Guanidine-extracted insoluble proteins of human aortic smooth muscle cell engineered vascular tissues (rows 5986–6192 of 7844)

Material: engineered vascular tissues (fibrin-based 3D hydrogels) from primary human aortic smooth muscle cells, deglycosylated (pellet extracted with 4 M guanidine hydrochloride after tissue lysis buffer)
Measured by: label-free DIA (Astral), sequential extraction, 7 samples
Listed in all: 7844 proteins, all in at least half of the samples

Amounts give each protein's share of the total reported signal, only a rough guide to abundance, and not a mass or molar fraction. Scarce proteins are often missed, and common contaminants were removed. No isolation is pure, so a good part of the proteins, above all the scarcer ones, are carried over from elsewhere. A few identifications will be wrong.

Ras GTPase-activating protein 4 (RASA4): 3.8 ppm, annotated in: cytoplasm and cytosol; StAR-related lipid transfer protein 5 (STARD5): 3.8 ppm; Neurobeachin-like protein 2 (NBEAL2): 3.8 ppm, annotated in: endoplasmic reticulum; Cyclin-dependent kinase 2-interacting protein (CINP): 3.8 ppm, detected in 6 of 7, annotated in: nucleus; Josephin-1 (JOSD1): 3.8 ppm, detected in 6 of 7, annotated in: cell membrane and cytoplasm; Serine/threonine-protein phosphatase 2A 56 kDa regulatory subunit beta isoform (PPP2R5B): 3.8 ppm, detected in 6 of 7, annotated in: cytoplasm; Palmitoyltransferase ZDHHC5 (ZDHHC5): 3.8 ppm, detected in 6 of 7, annotated in: cell membrane and synapse; AP-5 complex subunit zeta-1 (AP5Z1): 3.8 ppm, annotated in: cytoplasm and nucleus; Calcium-binding protein 39-like (CAB39L): 3.8 ppm; DNA-directed RNA polymerase II subunit RPB4 (POLR2D): 3.8 ppm, annotated in: nucleus; Protein FAM185A (FAM185A): 3.8 ppm; Ral GTPase-activating protein subunit alpha-1 (RALGAPA1): 3.8 ppm, annotated in: cytoplasm and nucleus; Pantothenate kinase 2, mitochondrial (PANK2): 3.8 ppm, annotated in: mitochondrion and nucleus; WD repeat and HMG-box DNA-binding protein 1 (WDHD1): 3.8 ppm, annotated in: nucleus and nucleoplasm; Pleckstrin-2 (PLEK2): 3.8 ppm, detected in 5 of 7, annotated in: cell projection and lamellipodium membrane; F-box/LRR-repeat protein 19 (FBXL19): 3.8 ppm, detected in 6 of 7, annotated in: cytoplasm and nucleus; Multiple myeloma tumor-associated protein 2 (MMTAG2): 3.8 ppm; Copper homeostasis protein cutC homolog (CUTC): 3.8 ppm, detected in 6 of 7, annotated in: cytoplasm and nucleus; Gasdermin-A (GSDMA): 3.8 ppm, annotated in: cytoplasm and perinuclear region; Protein FAM133B (FAM133B): 3.8 ppm, detected in 4 of 7; GrpE protein homolog 2, mitochondrial (GRPEL2): 3.8 ppm, annotated in: mitochondrion; Meiosis regulator and mRNA stability factor 1 (MARF1): 3.8 ppm, annotated in: peroxisome; Zinc finger and BTB domain-containing protein 7A (ZBTB7A): 3.8 ppm, annotated in: nucleus; CD166 antigen (ALCAM): 3.8 ppm, annotated in: cell membrane and cell projection; Succinate-semialdehyde dehydrogenase, mitochondrial (ALDH5A1): 3.8 ppm, annotated in: mitochondrion; Histone deacetylase 5 (HDAC5): 3.8 ppm, annotated in: nucleus and cytoplasm; Atlastin-1 (ATL1): 3.8 ppm, annotated in: endoplasmic reticulum and Golgi.
E3 ubiquitin-protein ligase makorin-1 (MKRN1): 3.8 ppm; E3 ubiquitin-protein ligase RNF167 (RNF167): 3.8 ppm, annotated in: lysosome and endosome membrane; TOX high mobility group box family member 4 (TOX4): 3.8 ppm, annotated in: nucleus and chromosome; Rabenosyn-5 (RBSN): 3.8 ppm, annotated in: cell membrane and early endosome membrane; PIN2/TERF1-interacting telomerase inhibitor 1 (PINX1): 3.8 ppm, detected in 5 of 7, annotated in: nucleus and nucleolus; E3 ubiquitin-protein ligase UBR3 (UBR3): 3.7 ppm, annotated in: membrane; Tetratricopeptide repeat protein 19, mitochondrial (TTC19): 3.7 ppm, annotated in: mitochondrion; Shootin-1 (SHTN1): 3.7 ppm, detected in 6 of 7, annotated in: perikaryon and cell projection; Serine/threonine-protein kinase D1 (PRKD1): 3.7 ppm, annotated in: cytoplasm and cell membrane; Upstream stimulatory factor 2 (USF2): 3.7 ppm, detected in 6 of 7, annotated in: nucleus; Zinc finger and BTB domain-containing protein 1 (ZBTB1): 3.7 ppm, annotated in: nucleus and nucleoplasm; ER degradation-enhancing alpha-mannosidase-like protein 2 (EDEM2): 3.7 ppm, annotated in: endoplasmic reticulum; CDK5 regulatory subunit-associated protein 2 (CDK5RAP2): 3.7 ppm, annotated in: cytoplasm and cytoskeleton; GRB2-associated-binding protein 2 (GAB2): 3.7 ppm, annotated in: cytoplasm and cell membrane; IQ motif and SEC7 domain-containing protein 2 (IQSEC2): 3.7 ppm, annotated in: cytoplasm; Radical S-adenosyl methionine domain-containing protein 1, mitochondrial (RSAD1): 3.7 ppm, annotated in: mitochondrion; Transcription factor Sp3 (SP3): 3.7 ppm, annotated in: nucleus and pml body; Anaphase-promoting complex subunit 10 (ANAPC10): 3.7 ppm; Protein salvador homolog 1 (SAV1): 3.7 ppm, annotated in: nucleus and cytoplasm; Gamma-taxilin (TXLNG): 3.7 ppm, annotated in: nucleus and cytoplasm; Ribosomal protein S6 kinase beta-2 (RPS6KB2): 3.7 ppm, annotated in: cytoplasm and nucleus; COMM domain-containing protein 9 (COMMD9): 3.7 ppm, annotated in: nucleus and cytoplasmic vesicle; F-box/LRR-repeat protein 4 (FBXL4): 3.7 ppm, detected in 6 of 7, annotated in: cytoplasm and nucleus; Terminal nucleotidyltransferase 4B (TENT4B): 3.7 ppm, annotated in: nucleus and nucleolus; N-acyl-phosphatidylethanolamine-hydrolyzing phospholipase D (NAPEPLD): 3.7 ppm, detected in 6 of 7, annotated in: Golgi and early endosome membrane; Mitochondrial peptide methionine sulfoxide reductase (MSRA): 3.7 ppm, annotated in: mitochondrion and cytoplasm; Leucine-rich repeat-containing protein 58 (LRRC58): 3.7 ppm.
Dymeclin (DYM): 3.7 ppm, annotated in: cytoplasm and Golgi; DNA-directed RNA polymerase II subunit RPB11-a (POLR2J): 3.7 ppm, annotated in: nucleus; F-BAR and double SH3 domains protein 2 (FCHSD2): 3.7 ppm, annotated in: cytoplasm and cell junction; Anion exchange protein 2 (SLC4A2): 3.7 ppm, annotated in: apical cell membrane and basolateral cell membrane; Pigment epithelium-derived factor (SERPINF1): 3.7 ppm, detected in 5 of 7, annotated in: secreted and melanosome; Transmembrane protein 231 (TMEM231): 3.7 ppm, annotated in: cell projection and cilium membrane; Protein POF1B (POF1B): 3.7 ppm, detected in 6 of 7, annotated in: cell junction and tight junction; Fermitin family homolog 1 (FERMT1): 3.7 ppm, detected in 6 of 7, annotated in: cytoplasm and cytoskeleton; Palmitoyltransferase ZDHHC21 (ZDHHC21): 3.7 ppm, annotated in: Golgi and cell membrane; Transcription elongation factor A protein 3 (TCEA3): 3.7 ppm, detected in 6 of 7, annotated in: nucleus; Nucleoside diphosphate kinase 6 (NME6): 3.7 ppm; Interleukin-13 receptor subunit alpha-1 (IL13RA1): 3.7 ppm, annotated in: membrane; Mitochondrial glutathione transporter SLC25A40 (SLC25A40): 3.7 ppm, annotated in: mitochondrion; Golgi apparatus membrane protein TVP23 homolog B (TVP23B): 3.7 ppm, annotated in: membrane; Molybdopterin synthase catalytic subunit (MOCS2): 3.7 ppm, annotated in: cytoplasm and cytosol; Tubby-related protein 3 (TULP3): 3.7 ppm, annotated in: nucleus and cell membrane; DNA polymerase delta catalytic subunit (POLD1): 3.7 ppm, annotated in: nucleus; Protein C-mannosyl-transferase DPY19L3 (DPY19L3): 3.7 ppm, detected in 6 of 7, annotated in: endoplasmic reticulum; Phosphorylase b kinase regulatory subunit alpha, liver isoform (PHKA2): 3.7 ppm, detected in 5 of 7, annotated in: cell membrane; Protein WWC2 (WWC2): 3.7 ppm, annotated in: cytoplasm and cytosol; Protocadherin-16 (DCHS1): 3.7 ppm, detected in 4 of 7, annotated in: cell membrane; Signal-induced proliferation-associated 1-like protein 3 (SIPA1L3): 3.7 ppm, annotated in: apical cell membrane; DNA mismatch repair protein Mlh1 (MLH1): 3.7 ppm, annotated in: nucleus and chromosome; Follistatin (FST): 3.7 ppm, detected in 5 of 7, annotated in: secreted and nucleus; DCN1-like protein 5 (DCUN1D5): 3.7 ppm, annotated in: nucleus and cytoplasm; RNA N(6)-adenosine-methyltransferase METTL16 (METTL16): 3.7 ppm, annotated in: nucleus and cytoplasm; Dapper homolog 3 (DACT3): 3.7 ppm.
Vacuolar fusion protein MON1 homolog A (MON1A): 3.6 ppm; Tsukushi (TSKU): 3.6 ppm, annotated in: secreted; RAB7A-interacting MON1-CCZ1 complex subunit 1 (RIMOC1): 3.6 ppm, annotated in: cytoplasm and cytosol; Beclin 1-associated autophagy-related key regulator (ATG14): 3.6 ppm, annotated in: cytoplasm and endoplasmic reticulum; Uncharacterized protein C15orf39 (C15orf39): 3.6 ppm; Ubiquitin-protein ligase E3B (UBE3B): 3.6 ppm, annotated in: postsynaptic density; F-box only protein 9 (FBXO9): 3.6 ppm, annotated in: cytoplasm; Bromodomain adjacent to zinc finger domain protein 2B (BAZ2B): 3.6 ppm, annotated in: nucleus; Telomere length regulation protein TEL2 homolog (TELO2): 3.6 ppm, annotated in: cytoplasm and membrane; HEAT repeat-containing protein 5B (HEATR5B): 3.6 ppm, annotated in: cytoplasm and perinuclear region; Sodium-independent sulfate anion transporter (SLC26A11): 3.6 ppm, annotated in: cell membrane and lysosome; Autophagy-related protein 13 (ATG13): 3.6 ppm, annotated in: cytoplasm and cytosol; Glucose-induced degradation protein 4 homolog (GID4): 3.6 ppm; 2-amino-3-ketobutyrate coenzyme A ligase, mitochondrial (GCAT): 3.6 ppm, annotated in: mitochondrion and nucleus; TNF receptor-associated factor 2 (TRAF2): 3.6 ppm, annotated in: cytoplasm; Mediator of RNA polymerase II transcription subunit 22 (MED22): 3.6 ppm, annotated in: nucleus; Cytochrome c oxidase subunit 7A2-like, mitochondrial (COX7A2L): 3.6 ppm, detected in 6 of 7, annotated in: mitochondrion; Protein O-mannosyl-transferase 1 (POMT1): 3.6 ppm, annotated in: endoplasmic reticulum; Mitochondrial import inner membrane translocase subunit Tim8 A (TIMM8A): 3.6 ppm, annotated in: mitochondrion; Taperin (TPRN): 3.6 ppm, detected in 5 of 7, annotated in: cell projection and stereocilium; Myb/SANT-like DNA-binding domain-containing protein 2 (MSANTD2): 3.6 ppm; F-box only protein 28 (FBXO28): 3.6 ppm, annotated in: chromosome and centromere; Serine/threonine-protein kinase 4 (STK4): 3.6 ppm, annotated in: cytoplasm and nucleus; Neudesin (NENF): 3.6 ppm, annotated in: secreted and extracellular space; BBSome complex member BBS5 (BBS5): 3.6 ppm, annotated in: cell projection and cilium membrane; TNFAIP3-interacting protein 1 (TNIP1): 3.6 ppm, detected in 5 of 7, annotated in: cytoplasm and nucleus; Rap guanine nucleotide exchange factor 1 (RAPGEF1): 3.6 ppm, annotated in: early endosome.
Elongator complex protein 4 (ELP4): 3.6 ppm, annotated in: cytoplasm and nucleus; UDP-GlcNAc:betaGal beta-1,3-N-acetylglucosaminyltransferase 9 (B3GNT9): 3.6 ppm, annotated in: Golgi; Prolyl 3-hydroxylase OGFOD1 (OGFOD1): 3.6 ppm, annotated in: cytoplasm and nucleus; ADP-ribosylhydrolase ARH1 (ADPRH): 3.6 ppm; Carbohydrate sulfotransferase 7 (CHST7): 3.6 ppm, annotated in: Golgi; Tetratricopeptide repeat protein 39B (TTC39B): 3.6 ppm; C-C motif chemokine 20 (CCL20): 3.6 ppm, detected in 6 of 7, annotated in: secreted; Inositol-trisphosphate 3-kinase C (ITPKC): 3.6 ppm, annotated in: nucleus and cytoplasm; Mismatch repair endonuclease PMS2 (PMS2): 3.6 ppm, detected in 5 of 7, annotated in: nucleus; Synaptotagmin-7 (SYT7): 3.6 ppm, annotated in: cell membrane and presynaptic cell membrane; Hsp90 co-chaperone Cdc37-like 1 (CDC37L1): 3.6 ppm, detected in 6 of 7, annotated in: cytoplasm; tRNA dimethylallyltransferase (TRIT1): 3.6 ppm, annotated in: mitochondrion and cytoplasm; Ras-related protein Rab-2B (RAB2B): 3.6 ppm, detected in 6 of 7, annotated in: cell membrane and endoplasmic reticulum; CDK5 and ABL1 enzyme substrate 1 (CABLES1): 3.6 ppm, annotated in: nucleus and cytoplasm; Guided entry of tail-anchored proteins factor 1 (GET1): 3.6 ppm, annotated in: endoplasmic reticulum; ER membrane protein complex subunit 10 (EMC10): 3.6 ppm, detected in 6 of 7, annotated in: endoplasmic reticulum and secreted; Plexin-A2 (PLXNA2): 3.6 ppm, annotated in: cell membrane; S-adenosyl-L-methionine-dependent tRNA 4-demethylwyosine synthase TYW1 (TYW1): 3.6 ppm; TRAF2 and NCK-interacting protein kinase (TNIK): 3.6 ppm, annotated in: nucleus and cytoplasm; Interleukin-1 alpha (IL1A): 3.6 ppm, detected in 5 of 7, annotated in: nucleus and cytoplasm; Protein ecdysoneless homolog (ECD): 3.6 ppm, annotated in: cytoplasm and nucleus; Putative heat shock protein HSP 90-beta 4 (HSP90AB4P): 3.6 ppm, detected in 5 of 7, annotated in: cytoplasm; N6-Methyl-AMP deaminase (MAPDA): 3.6 ppm, detected in 6 of 7; Cytoplasmic dynein 2 heavy chain 1 (DYNC2H1): 3.6 ppm, annotated in: cytoplasm and cytoskeleton; AKT-interacting protein (AKTIP): 3.6 ppm, annotated in: cytoplasm and cell membrane; Angiomotin-like protein 1 (AMOTL1): 3.6 ppm, annotated in: cell junction and tight junction; Intraflagellar transport protein 81 homolog (IFT81): 3.6 ppm, annotated in: cell projection and cilium.
Glycerophosphocholine phosphodiesterase GPCPD1 (GPCPD1): 3.6 ppm, annotated in: cytoplasm and cytosol; Microspherule protein 1 (MCRS1): 3.6 ppm, annotated in: nucleus and nucleolus; Regulator of microtubule dynamics protein 2 (RMDN2): 3.5 ppm, annotated in: membrane and cytoplasm; NADH dehydrogenase [ubiquinone] flavoprotein 3, mitochondrial (NDUFV3): 3.5 ppm, annotated in: mitochondrion; Deoxyribonuclease-1-like 1 (DNASE1L1): 3.5 ppm, annotated in: endoplasmic reticulum; Porphobilinogen deaminase (HMBS): 3.5 ppm, annotated in: cytoplasm and cytosol; Zinc finger and BTB domain-containing protein 2 (ZBTB2): 3.5 ppm, annotated in: nucleus; Intelectin-1 (ITLN1): 3.5 ppm, annotated in: cell membrane and secreted; Nuclear receptor coactivator 3 (NCOA3): 3.5 ppm, annotated in: cytoplasm and nucleus; Phospholipase DDHD1 (DDHD1): 3.5 ppm, annotated in: cytoplasm; Serine/threonine-protein kinase D3 (PRKD3): 3.5 ppm, annotated in: cytoplasm and membrane; 40-kDa huntingtin-associated protein (F8A1): 3.5 ppm, annotated in: cytoplasm and nucleus; GPN-loop GTPase 1 (GPN1): 3.5 ppm, annotated in: cytoplasm and nucleus; Eukaryotic translation initiation factor 2-alpha kinase 3 (EIF2AK3): 3.5 ppm, annotated in: endoplasmic reticulum; DENN domain-containing protein 1A (DENND1A): 3.5 ppm, annotated in: cytoplasmic vesicle and clathrin-coated vesicle membrane; All trans-polyprenyl-diphosphate synthase PDSS2 (PDSS2): 3.5 ppm, annotated in: mitochondrion; Serine/threonine-protein kinase Nek3 (NEK3): 3.5 ppm, detected in 6 of 7, annotated in: cytoplasm and cell projection; Zinc finger protein 417 (ZNF417): 3.5 ppm, annotated in: nucleus; Protein FAM43A (FAM43A): 3.5 ppm; Adhesion G protein-coupled receptor A3 (ADGRA3): 3.5 ppm, annotated in: membrane; Distal membrane-arm assembly complex protein 2 (DMAC2): 3.5 ppm, detected in 6 of 7, annotated in: mitochondrion; Rab11 family-interacting protein 2 (RAB11FIP2): 3.5 ppm, detected in 6 of 7, annotated in: cell projection and phagocytic cup; Polycomb group RING finger protein 1 (PCGF1): 3.5 ppm, annotated in: nucleus; ORM1-like protein 3 (ORMDL3): 3.5 ppm, annotated in: endoplasmic reticulum; Tyrosine-protein kinase JAK2 (JAK2): 3.5 ppm, annotated in: endomembrane system and cytoplasm; Roundabout homolog 1 (ROBO1): 3.5 ppm, detected in 6 of 7, annotated in: cell membrane and cell projection; Transcription initiation factor TFIID subunit 1 (TAF1): 3.5 ppm, annotated in: nucleus.
Serine/threonine-protein kinase Nek1 (NEK1): 3.5 ppm, annotated in: nucleus and cytoplasm; Non-structural maintenance of chromosomes element 1 homolog (NSMCE1): 3.5 ppm, detected in 6 of 7, annotated in: nucleus and chromosome; Zinc finger protein 627 (ZNF627): 3.5 ppm, annotated in: nucleus; Glycoprotein integral membrane protein 1 (GINM1): 3.5 ppm, annotated in: membrane; Transcription factor JunB (JUNB): 3.5 ppm, annotated in: nucleus; Exostosin-1 (EXT1): 3.5 ppm, annotated in: Golgi and endoplasmic reticulum; Small EDRK-rich factor 2 (SERF2): 3.5 ppm; TGF-beta receptor type-1 (TGFBR1): 3.5 ppm, annotated in: cell membrane and cell junction; Protein KHNYN (KHNYN): 3.5 ppm; Calcineurin subunit B type 1 (PPP3R1): 3.5 ppm, annotated in: cytoplasm and cytosol; Endoribonuclease YbeY (YBEY): 3.5 ppm, annotated in: nucleus; Transmembrane protein 184B (TMEM184B): 3.5 ppm, detected in 6 of 7, annotated in: membrane; Novel acetylcholine receptor chaperone (TMEM35A): 3.5 ppm, detected in 5 of 7, annotated in: peroxisome and cytoplasmic vesicle; Protein FAM53C (FAM53C): 3.5 ppm, detected in 6 of 7; Breast cancer anti-estrogen resistance protein 1 (BCAR1): 3.5 ppm, detected in 6 of 7, annotated in: cell junction and focal adhesion; Protein BRICK1 (BRK1): 3.5 ppm, annotated in: cytoplasm and cytoskeleton; Ubiquitin-like protein 3 (UBL3): 3.5 ppm, annotated in: cell membrane; Aquaporin-1 (AQP1): 3.5 ppm, detected in 6 of 7, annotated in: cell membrane; Ribonuclease H2 subunit A (RNASEH2A): 3.5 ppm, detected in 6 of 7, annotated in: nucleus; Tyrosine-protein kinase Fes/Fps (FES): 3.5 ppm, detected in 6 of 7, annotated in: cytoplasm and cytosol; Macoilin (MACO1): 3.5 ppm, annotated in: rough endoplasmic reticulum membrane and nucleus; Nuclear factor interleukin-3-regulated protein (NFIL3): 3.5 ppm, detected in 6 of 7, annotated in: nucleus; BTB/POZ domain-containing adapter for CUL3-mediated RhoA degradation protein 3 (KCTD10): 3.5 ppm, annotated in: nucleus; Nucleotide triphosphate diphosphatase NUDT15 (NUDT15): 3.5 ppm, detected in 5 of 7; Centrosomal protein of 57 kDa (CEP57): 3.4 ppm, annotated in: nucleus and cytoplasm; Cytokine receptor-like factor 3 (CRLF3): 3.4 ppm, detected in 6 of 7, annotated in: cytoplasm; Pleckstrin homology domain-containing family G member 5 (PLEKHG5): 3.4 ppm, annotated in: cytoplasm and perinuclear region.
Protein furry homolog-like (FRYL): 3.4 ppm; Intraflagellar transport protein 56 (IFT56): 3.4 ppm, annotated in: cell projection and cilium; DnaJ homolog subfamily C member 8 (DNAJC8): 3.4 ppm, annotated in: nucleus; ADP-ribosylation factor-binding protein GGA2 (GGA2): 3.4 ppm, annotated in: Golgi and endosome membrane; Non-homologous end joining factor IFFO1 (IFFO1): 3.4 ppm, annotated in: nucleus and nucleoplasm; Actin-related protein 8 (ACTR8): 3.4 ppm, annotated in: nucleus and chromosome; Melanoma inhibitory activity protein 2 (MIA2): 3.4 ppm, annotated in: endoplasmic reticulum; mRNA-decapping enzyme 1A (DCP1A): 3.4 ppm, annotated in: cytoplasm and p-body; Pannexin-1 (PANX1): 3.4 ppm, detected in 6 of 7, annotated in: cell membrane and endoplasmic reticulum; Glucose-induced degradation protein 8 homolog (GID8): 3.4 ppm, detected in 6 of 7, annotated in: cytoplasm and nucleus; Methylated-DNA--protein-cysteine methyltransferase (MGMT): 3.4 ppm, detected in 6 of 7, annotated in: nucleus; Serine/threonine-protein phosphatase 6 regulatory ankyrin repeat subunit C (ANKRD52): 3.4 ppm; Protein S100-A14 (S100A14): 3.4 ppm, annotated in: cytoplasm; Endophilin-B2 (SH3GLB2): 3.4 ppm, annotated in: cytoplasm; Mitochondrial basic amino acids transporter (SLC25A29): 3.4 ppm, annotated in: mitochondrion; Zinc finger protein 503 (ZNF503): 3.4 ppm, detected in 6 of 7, annotated in: nucleus; Diacylglycerol kinase theta (DGKQ): 3.4 ppm, annotated in: cytoplasm and cytosol; Lysine-specific demethylase 6A (KDM6A): 3.4 ppm, annotated in: nucleus.